Protein content of laser-microdissected ileal crypts from pair-fed control mice [1-345 of 3455]

Crypts of Lieberkühn were cut by laser capture microdissection from frozen sections of the ileum of adult C57BL mice. The mice had been pair-fed an isocaloric control version of the Lieber-DeCarli liquid diet for eight weeks. Crypts hold the intestinal stem cells, proliferating progenitors and Paneth cells, which secrete antimicrobial peptides such as α-defensins. Each sample corresponds to a few thousand cells and was digested in a single tube for data-independent mass spectrometry.

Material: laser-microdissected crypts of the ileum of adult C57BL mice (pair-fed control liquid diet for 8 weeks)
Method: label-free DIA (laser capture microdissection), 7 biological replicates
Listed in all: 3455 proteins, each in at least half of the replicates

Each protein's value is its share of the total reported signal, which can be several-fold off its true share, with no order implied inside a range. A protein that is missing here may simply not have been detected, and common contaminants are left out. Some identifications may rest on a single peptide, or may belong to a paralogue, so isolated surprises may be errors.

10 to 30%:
H2ac4/H2ac6/H2ac7/…
H3c1/H3c2
H4c1

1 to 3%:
Actb/Actg1
H2bc7/H2bc14/H2bc3/…
Krt19
Krt8

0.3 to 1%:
Atp1a1
Atp1b1
Col6a1
Krt7
Slc25a5
Smarca5
Tuba1a
Tuba4a
Ubb/Ubc/Rps27a/…

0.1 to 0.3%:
Actg2
Agr2
Anxa2
Apoa1
Arhgap33
Atp1a3
Atp5f1a
Atp5me
Atp5mf
Atp5mg
Canx
Cdh17
Cltc
Col1a1
Col6a2
Cox4i1
Cyc1
Dad1
Ddost
Eef1a1
Gna13
Gnai2
H1-3
H1-4
Hsp90ab1
Hspa8
Itln1
Lama1
Lgals2
Lgals4
Lman1
Lmna
Lrrc59
Macroh2a1
Me2
Mtco2
Muc13
Myh9
Myl6
Pgrmc1
Phb1
Prdx1
Prdx4
Rab1a
Rab35
Ranbp2
Rpl10a
Rpl11
Rpl14
Rpl18
Rpl27a
Rpl4
Rpl6
Rpl7
Rpl7a
Rpn1
Rps8
Rps9
Selenos
Ssr1
Tgm2
Tmed10
Tpm1
Tspan8
Tubb5
Vdac2
Vim
Ywhaz

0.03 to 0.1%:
Acaa2
Actbl2
Actn4
Adgb
Aifm1
Alb
Aldh3a2
Anpep
Anxa11
Anxa4
Anxa6
Aqp1
Arf5
Atad1
Atp1a4
Atp2a2
Atp2a3
Atp5f1b
Atp5f1c
Atp5mk
Atp5pb
Atp5pd
B4galnt2
Banf1
Bbs9
Bgn
Bod1l
Calm1/Calm2/Calm3
Capza2
Cav1
Cavin1
Cavin2
Cct7
Cd74
Cd99
Cdh1
Cisd2
Ckmt1
Clca1
Cldn3
Cldn7
Col12a1
Col1a2
Col3a1
Col4a2
Col6a4
Copa
Cox5b
Cox6c
Cox7a2
Cox7c
Cpd
Crip1
Cse1l
Ctnna1
Ctnnd1
Cyb5a
Cyb5b
Cyb5r3
Ddx5
Defa20
Defa22/Defa21
Defa23
Defa29
Dglucy
Dhx9
Dlst
Dsg2
Dsp
Dync1h1
Eef2
Eln
Emd
Epcam
Eppk1
Erlin2
Fabp6
Fbn1
Flna
Flnb
Gapdh
Gdpd1
Gmds
Gna11
Gnb2
Golm1
Gpa33
Gpd2
H1-5
H2-Ab1
H2-D1
H2-K1
H2az1/H2az2
Hadha
Hba
Hnrnpa2b1
Hnrnpab
Hnrnpc
Hnrnpm
Hnrnpu
Hsp90b1
Hspa5
Hspa9
Hspg2
Immt
Iqgap1
Itga6
Itgb1
Itgb6
Jchain
Jup
Krt18
Krt20
Lamc1
Lamp2
Lbr
Letm1
Lman2
Lmnb1
Lmnb2
Lum
Lyz1
M6pr
Macroh2a2
Mal2
Maoa
Map3k5
Mcu
Mios
Mlec
Mogs
Mpdu1
Mtarc2
Mtatp8
Mtch2
Muc2
Mvp
Mybbp1a
Myh11
Myh14
Myl12b
Myo15a
Myo1a
Myo1c
Ncl
Ncln
Ncstn
Ndufa13
Ndufa3
Ndufa4
Ndufb11
Ndufb2
Ndufb3
Ndufb5
Ndufc2
Nme1
Nop56
Npm1
Numa1
P4hb
Pcna
Pdia3
Pdia6
Phb2
Pigr
Plec
Plgrkt
Por
Postn
Prdx2
Psme3
Rab10
Rab11b
Rab5c
Rab6a
Rab7a
Rac2
Rap1a/Rap1b
Rpl12
Rpl13
Rpl13a
Rpl15
Rpl17
Rpl19
Rpl22
Rpl23
Rpl23a
Rpl24
Rpl27
Rpl28
Rpl3
Rpl30
Rpl34
Rpl35a
Rpl38
Rpl8
Rplp0
Rplp2
Rpn2
Rps11
Rps13
Rps14
Rps15a
Rps16
Rps19
Rps2
Rps25
Rps26
Rps3
Rps3a
Rps4x
Rps6
Rrbp1
Rtn4
Sec11a
Sec61a1
Sec61b
Slc12a2
Slc25a10
Slc25a11
Slc25a24
Slc25a3
Slc25a4
Slc3a2
Spcs2
Spcs3
Sptan1
Sptbn1
Sqor
Srrm2
Srsf5
Ssr3
Ssr4
St3gal4
Stt3a
Stt3b
Suox
Syngr2
Sypl1
Tenm1
Tfrc
Tgfbi
Timm50
Tm9sf2
Tm9sf4
Tmed4
Tmem109
Tnni3k
Tpm2
Trap1
Trim28
Tubb4b
Txn
Uqcr10
Uqcrfs1
Uqcrh
Uqcrq
Vdac1
Vdac3
Vil1
Xrn1

Histones rank highest, as expected from densely nucleated crypt epithelium, followed by the simple-epithelium keratins 19, 8 and 7. Collagen VI, collagen I, laminin α1 and smooth-muscle actin reflect basement membrane and underlying stroma captured along with the crypts. Galectin-2 and AGR2, typical of secretory cells, also rank high.